## Felis catus NAAA (N-acylethanolamine-hydrolyzing acid amidase)

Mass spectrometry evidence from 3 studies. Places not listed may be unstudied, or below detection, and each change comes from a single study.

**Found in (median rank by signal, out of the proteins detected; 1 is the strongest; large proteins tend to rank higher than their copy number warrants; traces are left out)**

urine	rank 11 of 200 (1 study)
renal medulla	rank 500 of 2400 (1 study)
renal cortex	rank 580 of 2600 (1 study)

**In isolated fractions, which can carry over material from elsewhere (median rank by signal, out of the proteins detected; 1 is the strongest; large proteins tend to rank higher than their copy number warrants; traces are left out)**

kidney, amyloid fibril extract	rank 110 of 390 (1 study)